## Small molecules in the hippocampus of sedentary adult male F344 rats (negative-mode reversed-phase LC-MS)

This page covers hippocampus from adult male Fischer 344 rats kept as sedentary controls during an eight-week endurance treadmill-training programme. The control rats were handled on the same schedule as the runners but stood on a treadmill that did not move. Tissue powder was analysed by untargeted reversed-phase LC-MS in negative ionisation mode, which detects mainly anionic metabolites such as free fatty acids, carboxylic acids and nucleotides.

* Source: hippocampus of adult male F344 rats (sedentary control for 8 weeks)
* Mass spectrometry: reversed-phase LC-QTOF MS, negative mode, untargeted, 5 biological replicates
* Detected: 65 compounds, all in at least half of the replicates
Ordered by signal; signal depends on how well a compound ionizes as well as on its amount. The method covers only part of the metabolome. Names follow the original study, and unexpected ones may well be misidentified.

{"rank": 1, "name": "AMP"}
{"rank": 2, "name": "FA 20:4"}
{"rank": 3, "name": "FA 18:1"}
{"rank": 4, "name": "FA 22:6"}
{"rank": 5, "name": "FA 18:0"}
{"rank": 6, "name": "FA 16:0"}
{"rank": 7, "name": "FA 22:4"}
{"rank": 8, "name": "Taurine"}
{"rank": 9, "name": "FA 20:3"}
{"rank": 10, "name": "FA 16:1"}
{"rank": 11, "name": "FA 20:1"}
{"rank": 12, "name": "FA 22:5"}
{"rank": 13, "name": "FA 20:2"}
{"rank": 14, "name": "Citric acid"}
{"rank": 15, "name": "FA 14:0"}
{"rank": 16, "name": "Glutamic acid"}
{"rank": 17, "name": "Malic acid"}
{"rank": 18, "name": "FA 17:0"}
{"rank": 19, "name": "Taurocholic acid"}
{"rank": 20, "name": "Phenylalanine"}
{"rank": 21, "name": "Sphingosine 1-phosphate"}
{"rank": 22, "name": "Succinic acid"}
{"rank": 23, "name": "EPA"}
{"rank": 24, "name": "Tryptophan"}
{"rank": 25, "name": "Lactic acid"}
{"rank": 26, "name": "Glutamine"}
{"rank": 27, "name": "FA 19:1"}
{"rank": 28, "name": "FA 18:3"}
{"rank": 29, "name": "Tauro-alpha-muricholic acid or Tauro-beta-muricholic acid"}
{"rank": 30, "name": "Tauromuricholic acid"}
{"rank": 31, "name": "Tyrosine"}
{"rank": 32, "name": "Aspartic acid"}
{"rank": 33, "name": "FA 22:3"}
{"rank": 34, "name": "FA 20:0"}
{"rank": 35, "name": "Uric acid"}
{"rank": 36, "name": "Xanthosine"}
{"rank": 37, "name": "Histidine"}
{"rank": 38, "name": "FA 14:1"}
{"rank": 39, "name": "Hydroxyphenyllactic acid"}
{"rank": 40, "name": "Serine"}
{"rank": 41, "name": "Tauro-alpha-muricholic acid"}
{"rank": 42, "name": "N-Methylaspartic acid"}
{"rank": 43, "name": "FA 14:0;O"}
{"rank": 44, "name": "FA 24:1"}
{"rank": 45, "name": "3-Hydroxybutyric acid"}
{"rank": 46, "name": "2-Hydroxybutyric acid"}
{"rank": 47, "name": "N-Acetylleucine"}
{"rank": 48, "name": "FA 22:0"}
{"rank": 49, "name": "gamma-Glutamylleucine"}
{"rank": 50, "name": "N-Acetylphenylalanine"}
{"rank": 51, "name": "cis-Aconitic acid"}
{"rank": 52, "name": "Indoleacrylic acid"}
{"rank": 53, "name": "FA 14:2"}
{"rank": 54, "name": "FA 18:4"}
{"rank": 55, "name": "Hippuric acid"}
{"rank": 56, "name": "FA 8:0;O"}
{"rank": 57, "name": "alpha-Muricholic acid"}
{"rank": 58, "name": "Threonine"}
{"rank": 59, "name": "omega-Muricholic acid"}
{"rank": 60, "name": "beta-Muricholic acid"}
{"rank": 61, "name": "Cholic acid"}
{"rank": 62, "name": "gamma-Glutamylisoleucine"}
{"rank": 63, "name": "Kynurenic acid"}
{"rank": 64, "name": "Hydroxyindoleacetic acid"}
{"rank": 65, "name": "4-Methyl-2-oxopentanoic acid"}

Polyunsaturated fatty acids common in neural membranes rank high: arachidonic acid is second only to AMP, with docosahexaenoic acid (FA 22:6) and adrenic acid (FA 22:4) also prominent. Glutamate, citrate, malate and succinate point to the neurotransmitter pool and the citric acid cycle. The taurine-conjugated bile acids, including tauromuricholic acids typical of rodents, probably reach the tissue through the circulation rather than being made in the brain.